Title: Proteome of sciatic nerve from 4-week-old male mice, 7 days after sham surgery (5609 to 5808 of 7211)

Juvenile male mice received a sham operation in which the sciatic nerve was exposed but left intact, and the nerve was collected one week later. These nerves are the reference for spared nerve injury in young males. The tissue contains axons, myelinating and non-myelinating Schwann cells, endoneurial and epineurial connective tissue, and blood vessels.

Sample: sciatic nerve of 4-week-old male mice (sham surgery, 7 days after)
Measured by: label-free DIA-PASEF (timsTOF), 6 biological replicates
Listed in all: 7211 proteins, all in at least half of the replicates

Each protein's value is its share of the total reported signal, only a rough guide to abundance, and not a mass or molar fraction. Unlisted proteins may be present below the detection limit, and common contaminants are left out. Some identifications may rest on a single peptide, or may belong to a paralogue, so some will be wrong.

symbol	accession	name	abundance (ppm)	seen_in
Psmg4	P0C7N9	Proteasome assembly chaperone 4	10	6/6
Telo2	Q9DC40	Telomere length regulation protein TEL2 homolog	10	6/6
Bloc1s1	O55102	Biogenesis of lysosome-related organelles complex 1 subunit 1	10	5/6
Cdc27	A2A6Q5	Cell division cycle protein 27 homolog	10	5/6
Ints1	Q6P4S8	Integrator complex subunit 1	10	6/6
Fam210a	Q8BGY7	Protein FAM210A	10	6/6
Chd8	Q09XV5	Chromodomain-helicase-DNA-binding protein 8	10	5/6
Vasn	Q9CZT5	Vasorin	10	6/6
Kdm3b	Q6ZPY7	Lysine-specific demethylase 3B	10	6/6
Gemin5	Q8BX17	Gem-associated protein 5	10	6/6
Pdcd2	P46718	Programmed cell death protein 2	10	6/6
Ptdss1	Q99LH2	Phosphatidylserine synthase 1	10	6/6
Slc25a23	Q6GQS1	Mitochondrial adenyl nucleotide antiporter SLC25A23	10	6/6
Pstpip1	P97814	Proline-serine-threonine phosphatase-interacting protein 1	10	5/6
Polr2i	P60898	DNA-directed RNA polymerase II subunit RPB9	10	6/6
Edc3	Q8K2D3	Enhancer of mRNA-decapping protein 3	10	6/6
Cwc27	Q3TKY6	Spliceosome-associated protein CWC27 homolog	10	6/6
Nup58	Q8R332	Nucleoporin p58/p45	10	6/6
Magi3	Q9EQJ9	Membrane-associated guanylate kinase, WW and PDZ domain-containing protein 3	10	6/6
Tmem126b	Q9D1R1	Complex I assembly factor TMEM126B, mitochondrial	9.9	6/6
Ppwd1	Q8CEC6	Peptidylprolyl isomerase domain and WD repeat-containing protein 1	9.9	6/6
Tenm3	Q9WTS6	Teneurin-3	9.9	6/6
Inpp5b	Q8K337	Type II inositol 1,4,5-trisphosphate 5-phosphatase	9.9	6/6
Efcc1	Q9JJF6	EF-hand and coiled-coil domain-containing protein 1	9.9	6/6
Rnf7	Q9WTZ1	RING-box protein 2	9.9	6/6
Mak16	Q8BGS0	Protein MAK16 homolog	9.9	5/6
Armcx2	Q6A058	Armadillo repeat-containing X-linked protein 2	9.9	5/6
Sra1	Q80VJ2	Steroid receptor RNA activator 1	9.9	6/6
Ylpm1	Q9R0I7	YLP motif-containing protein 1	9.9	6/6
Wdr45	Q91VM3	WD repeat domain phosphoinositide-interacting protein 4	9.9	6/6
Upp1	P52624	Uridine phosphorylase 1	9.9	5/6
Paxbp1	P58501	PAX3- and PAX7-binding protein 1	9.9	6/6
Npr2	Q6VVW5	Atrial natriuretic peptide receptor 2	9.9	6/6
Ccl21a/Ccl21b/Ccl21c	P84444	C-C motif chemokine 21a	9.9	5/6
Mnda	Mnda		9.9	6/6
Pcbp3	P57722	Poly(rC)-binding protein 3	9.9	6/6
Mre11	Q61216	Double-strand break repair protein MRE11	9.9	6/6
Psen1	P49769	Presenilin-1	9.9	6/6
Ttc4	Q8R3H9	Tetratricopeptide repeat protein 4	9.9	5/6
Trim14	Q8BVW3	Tripartite motif-containing protein 14	9.9	5/6
Safb2	Q80YR5	Scaffold attachment factor B2	9.9	6/6
Nubpl	Q9CWD8	Iron-sulfur cluster transfer protein NUBPL	9.8	6/6
Zdhhc3	Q8R173	Palmitoyltransferase ZDHHC3	9.8	6/6
Mical2	Q8BML1	[F-actin]-monooxygenase MICAL2	9.8	6/6
Cpne8	Q9DC53	Copine-8	9.8	6/6
Rb1cc1	Q9ESK9	RB1-inducible coiled-coil protein 1	9.8	6/6
Crnkl1	P63154	Crooked neck-like protein 1	9.8	6/6
Trrap	Q80YV3	Transformation/transcription domain-associated protein	9.8	6/6
Rfc5	Q9D0F6	Replication factor C subunit 5	9.8	6/6
Itga4	Q00651	Integrin alpha-4	9.8	6/6
Ctdspl	P58465	CTD small phosphatase-like protein	9.8	5/6
Dennd5a	Q6PAL8	DENN domain-containing protein 5A	9.8	6/6
Edem3	Q2HXL6	ER degradation-enhancing alpha-mannosidase-like protein 3	9.8	6/6
Rnf20	Q5DTM8	E3 ubiquitin-protein ligase BRE1A	9.8	6/6
Ifngr1	P15261	Interferon gamma receptor 1	9.8	5/6
Spns1	Q8R0G7	Protein spinster homolog 1	9.8	6/6
Vav2	Q60992	Guanine nucleotide exchange factor VAV2	9.8	6/6
Ints9	Q8K114	Integrator complex subunit 9	9.8	5/6
Tm4sf1	Q64302	Transmembrane 4 L6 family member 1	9.8	6/6
Chst14	Q80V53	Carbohydrate sulfotransferase 14	9.8	6/6
Acp3	Q8CE08	Prostatic acid phosphatase	9.8	6/6
Tmem209	Q8BRG8	Transmembrane protein 209	9.8	5/6
Hmgcr	Q01237	3-hydroxy-3-methylglutaryl-coenzyme A reductase	9.7	6/6
Mcur1	Q9CXD6	Mitochondrial calcium uniporter regulator 1	9.7	6/6
Rfc1	P35601	Replication factor C subunit 1	9.7	6/6
Brat1	Q8C3R1	Integrator complex assembly factor BRAT1	9.7	6/6
Krt19	P19001	Keratin, type I cytoskeletal 19	9.7	5/6
Dph7	Q9CYU6	Diphthine methyltransferase	9.7	6/6
R3hcc1l	Q8BJM3	Coiled-coil domain-containing protein R3HCC1L	9.7	5/6
Dohh	Q99LN9	Deoxyhypusine hydroxylase	9.7	5/6
Scn3b	Q8BHK2	Sodium channel regulatory subunit beta-3	9.7	5/6
D6Wsu163e	D6Wsu163e	DNA segment, Chr 6, Wayne State University 163, expressed	9.7	5/6
Pros1	Q08761	Vitamin K-dependent protein S	9.7	6/6
St3gal2	Q11204	CMP-N-acetylneuraminate-beta-galactosamide-alpha-2,3-sialyltransferase 2	9.7	4/6
Mbd3	Q9Z2D8	Methyl-CpG-binding domain protein 3	9.7	6/6
Smg9	Q9DB90	Nonsense-mediated mRNA decay factor SMG9	9.7	6/6
Micu3	Q9CTY5	Calcium uptake protein 3, mitochondrial	9.7	6/6
Pole3	Q9JKP7	DNA polymerase epsilon subunit 3	9.7	6/6
Stk16	O88697	Serine/threonine-protein kinase 16	9.7	5/6
Cmc1	Q9CPZ8	COX assembly mitochondrial protein homolog	9.7	6/6
Smpdl3b	P58242	Acid sphingomyelinase-like phosphodiesterase 3b	9.6	6/6
Ncbp2	Q9CQ49	Nuclear cap-binding protein subunit 2	9.6	5/6
Exd2	Q8VEG4	Exonuclease 3'-5' domain-containing protein 2	9.6	6/6
Heatr3	Q8BQM4	HEAT repeat-containing protein 3	9.6	6/6
Ccdc80	Q8R2G6	Coiled-coil domain-containing protein 80	9.6	6/6
Lrrc8b	Q5DU41	Volume-regulated anion channel subunit LRRC8B	9.6	6/6
Rybp	Q8CCI5	RING1 and YY1-binding protein	9.6	6/6
Coa7	Q921H9	Cytochrome c oxidase assembly factor 7	9.6	6/6
Npdc1	Q64322	Neural proliferation differentiation and control protein 1	9.6	3/6
Zc3hc1	Q80YV2	Zinc finger C3HC-type protein 1	9.6	6/6
Ddx41	Q91VN6	Probable ATP-dependent RNA helicase DDX41	9.6	6/6
Qsox2	Q3TMX7	Sulfhydryl oxidase 2	9.6	6/6
Mapk12	O08911	Mitogen-activated protein kinase 12	9.6	6/6
Slc12a7	Q9WVL3	Solute carrier family 12 member 7	9.6	6/6
Wrnip1	Q91XU0	ATPase WRNIP1	9.6	6/6
Taok2	Q6ZQ29	Serine/threonine-protein kinase TAO2	9.6	6/6
Nup210	Q9QY81	Nuclear pore membrane glycoprotein 210	9.6	6/6
St6galnac1	Q9QZ39	Alpha-N-acetylgalactosaminide alpha-2,6-sialyltransferase 1	9.6	3/6
Zcchc8	Q9CYA6	Zinc finger CCHC domain-containing protein 8	9.6	6/6
Golm2	Q6P2L7	Protein GOLM2	9.6	6/6
Vezt	Q3ZK22	Vezatin	9.6	6/6
Arhgap42	B2RQE8	Rho GTPase-activating protein 42	9.6	6/6
Gtf2a1	Q99PM3	Transcription initiation factor IIA subunit 1	9.6	6/6
Thg1l	Q9CY52	Probable tRNA(His) guanylyltransferase	9.6	6/6
Morf4l1	P60762	Mortality factor 4-like protein 1	9.6	6/6
Rnf181	Q9CY62	E3 ubiquitin-protein ligase RNF181	9.6	6/6
Ring1/Rnf2	O35730	E3 ubiquitin-protein ligase RING1	9.6	6/6
Cd276	Q8VE98	CD276 antigen	9.6	6/6
Man2a2	Q8BRK9	Alpha-mannosidase 2x	9.6	6/6
Ythdc2	B2RR83	3'-5' RNA helicase YTHDC2	9.5	6/6
Fmnl3	Q6ZPF4	Formin-like protein 3	9.5	6/6
Cd84	Q18PI6	SLAM family member 5	9.5	5/6
Cdk2	P97377	Cyclin-dependent kinase 2	9.5	6/6
Ntan1	Q64311	Protein N-terminal asparagine amidohydrolase	9.5	6/6
B9d2	Q3UK10	B9 domain-containing protein 2	9.5	6/6
Eif4e2	Q8BMB3	Eukaryotic translation initiation factor 4E type 2	9.5	6/6
Mrpl49	Q9CQ40	Large ribosomal subunit protein mL49	9.5	6/6
Egflam	Q4VBE4	Pikachurin	9.5	6/6
Tbc1d20	Q9D9I4	TBC1 domain family member 20	9.5	6/6
Ext2	P70428	Exostosin-2	9.5	6/6
Bin3	Q9JI08	Bridging integrator 3	9.5	6/6
Mrpl11	Q9CQF0	Large ribosomal subunit protein uL11m	9.5	6/6
Cmklr1	P97468	Chemerin-like receptor 1	9.5	6/6
Custos	Q3UY34	Protein CUSTOS	9.4	6/6
Nab2	Q61127	NGFI-A-binding protein 2	9.4	6/6
Arhgap22	Q8BL80	Rho GTPase-activating protein 22	9.4	6/6
Ubl7	Q91W67	Ubiquitin-like protein 7	9.4	6/6
Cmip	Q9D486	C-Maf-inducing protein	9.4	6/6
Zfand6	Q9DCH6	AN1-type zinc finger protein 6	9.4	6/6
Ankrd13c	Q3UX43	Ankyrin repeat domain-containing protein 13C	9.4	6/6
Enpp5	Q9EQG7	Ectonucleotide pyrophosphatase/phosphodiesterase family member 5	9.4	6/6
Pde8a	O88502	High affinity cAMP-specific and IBMX-insensitive 3',5'-cyclic phosphodiesterase 8A	9.4	6/6
Senp8	Q9D2Z4	Sentrin-specific protease 8	9.4	5/6
Zc3h18	Q0P678	Zinc finger CCCH domain-containing protein 18	9.4	6/6
Gba2	Q69ZF3	Non-lysosomal glucosylceramidase	9.4	6/6
Pum2	Q80U58	Pumilio homolog 2	9.4	5/6
Snx14	Q8BHY8	Sorting nexin-14	9.4	6/6
Sgip1	Q8VD37	SH3-containing GRB2-like protein 3-interacting protein 1	9.4	5/6
Phyh	O35386	Phytanoyl-CoA dioxygenase, peroxisomal	9.4	5/6
Rdh10	Q8VCH7	Retinol dehydrogenase 10	9.4	6/6
Lrrc20	Q8CI70	Leucine-rich repeat-containing protein 20	9.4	5/6
Ipo8	Q7TMY7	Importin-8	9.4	6/6
Kxd1	Q80XH1	KxDL motif-containing protein 1	9.4	6/6
Pus7	Q91VU7	Pseudouridylate synthase 7 homolog	9.4	6/6
Ndc1	Q8VCB1	Nucleoporin NDC1	9.4	6/6
Polr2l	P62876	DNA-directed RNA polymerases I, II, and III subunit RPABC5	9.4	6/6
Selenom	Q8VHC3	Selenoprotein M	9.4	6/6
Enpp2	Q9R1E6	Autotaxin	9.4	6/6
Timm22	Q9CQ85	Mitochondrial import inner membrane translocase subunit Tim22	9.4	6/6
Rabac1	Q9Z0S9	Prenylated Rab acceptor protein 1	9.3	4/6
Yipf3	Q3UDR8	Protein YIPF3	9.3	6/6
Rbbp5	Q8BX09	Retinoblastoma-binding protein 5	9.3	6/6
Carnmt1	Q80UY1	Carnosine N-methyltransferase	9.3	6/6
Rbpms	Q9WVB0	RNA-binding protein with multiple splicing	9.3	6/6
Mrpl30	Q9D7N6	Large ribosomal subunit protein uL30m	9.3	6/6
Cln5	Q3UMW8	Bis(monoacylglycero)phosphate synthase CLN5	9.3	6/6
Thoc3	Q8VE80	THO complex subunit 3	9.3	6/6
Romo1	P60603	Reactive oxygen species modulator 1	9.3	6/6
Rrp8	Q9DB85	Ribosomal RNA-processing protein 8	9.3	6/6
Casp9	Q8C3Q9	Caspase-9	9.3	5/6
Slc5a7	Q8BGY9	High affinity choline transporter 1	9.3	6/6
Dvl2/Dvl3	Q60838	Segment polarity protein dishevelled homolog DVL-2	9.3	5/6
Nxt2	Q3UNA4	NTF2-related export protein 2	9.3	6/6
Pno1	Q9CPS7	RNA-binding protein PNO1	9.2	5/6
Eng	Q63961	Endoglin	9.2	5/6
Pikfyve	Q9Z1T6	1-phosphatidylinositol 3-phosphate 5-kinase	9.2	6/6
Med18	Q9CZ82	Mediator of RNA polymerase II transcription subunit 18	9.2	5/6
Pelp1	Q9DBD5	Proline-, glutamic acid- and leucine-rich protein 1	9.2	6/6
Snrnp27	Q8K194	U4/U6.U5 small nuclear ribonucleoprotein 27 kDa protein	9.2	5/6
Tapbpl	Q8VD31	Tapasin-related protein	9.2	4/6
Adap2	Q8R2V5	Arf-GAP with dual PH domain-containing protein 2	9.2	6/6
Atg9a	Q68FE2	Autophagy-related protein 9A	9.2	6/6
Tmem63c	Q8CBX0	Osmosensitive cation channel TMEM63C	9.2	6/6
Zmat2	Q9CPW7	Zinc finger matrin-type protein 2	9.2	6/6
Rmdn2	Q8BSE0	Regulator of microtubule dynamics protein 2	9.2	6/6
Tubgcp4	Q9D4F8	Gamma-tubulin complex component 4	9.2	6/6
Top3a/Top3b	O70157	DNA topoisomerase 3-alpha	9.2	4/6
Raf1	Q99N57	RAF proto-oncogene serine/threonine-protein kinase	9.2	6/6
Cdkn2c	Q60772	Cyclin-dependent kinase 4 inhibitor C	9.2	6/6
Mrps21	P58059	Small ribosomal subunit protein bS21m	9.1	6/6
Rgs7	O54829	Regulator of G-protein signaling 7	9.1	5/6
Ntpcr	Q9CQA9	Cancer-related nucleoside-triphosphatase homolog	9.1	6/6
Dmap1	Q9JI44	DNA methyltransferase 1-associated protein 1	9.1	6/6
Tfcp2	Q9ERA0	Alpha-globin transcription factor CP2	9.1	6/6
Srek1	Q8BZX4	Splicing regulatory glutamine/lysine-rich protein 1	9.1	6/6
Xpo6	Q924Z6	Exportin-6	9.1	6/6
Pde2a	Q922S4	cGMP-dependent 3',5'-cyclic phosphodiesterase	9.1	6/6
Ube2a	Q9Z255	Ubiquitin-conjugating enzyme E2 A	9.1	4/6
Rgs19	Q9CX84	Regulator of G-protein signaling 19	9.1	6/6
Atp2c1	Q80XR2	Calcium-transporting ATPase type 2C member 1	9.1	6/6
Apcs	P12246	Serum amyloid P-component	9.1	6/6
Pogz	Q8BZH4	Pogo transposable element with ZNF domain	9.1	6/6
Il33	Q8BVZ5	Interleukin-33	9.1	5/6
Acvrl1	Q61288	Activin receptor type-1-like	9.1	4/6
Ndufaf7	Q9CWG8	Protein arginine methyltransferase NDUFAF7, mitochondrial	9.1	6/6
Vars2	Q3U2A8	Valine--tRNA ligase, mitochondrial	9.1	6/6
Fcgr3	P08508	Low affinity immunoglobulin gamma Fc region receptor III	9.1	5/6
Lage3	Q9CR70	EKC/KEOPS complex subunit Lage3	9.1	6/6
Rars2	Q3U186	Probable arginine--tRNA ligase, mitochondrial	9.1	6/6
Arhgef37	A1IGU4	Rho guanine nucleotide exchange factor 37	9.1	5/6